Lamtor4, Ragulator complex protein LAMTOR4 homolog, Drosophila melanogaster

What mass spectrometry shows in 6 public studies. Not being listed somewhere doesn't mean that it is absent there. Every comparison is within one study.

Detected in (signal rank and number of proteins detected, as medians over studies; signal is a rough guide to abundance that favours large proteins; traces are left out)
  larva | no. 2600 of 5100 (2 studies, 1800 to 3300)
  head | no. 3100 of 6200 (2 studies, 2700 to 3500)
  prepupa | no. 4100 of 6900 (1 study)
  testis | no. 3900 of 5700 (1 study)

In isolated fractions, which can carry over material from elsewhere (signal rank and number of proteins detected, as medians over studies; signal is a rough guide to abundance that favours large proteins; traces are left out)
  L2-4 cells, membranes | no. 780 of 3900 (1 study)

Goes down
  whole third instar Drosophila melanogaster larvae; heterozygous atg2 mutation vs mtDNA mutator alone: 1.5x (n=4)
  whole third instar Drosophila melanogaster larvae; heterozygous dilp1 mutation vs mtDNA mutator alone: 1.5x (n=4)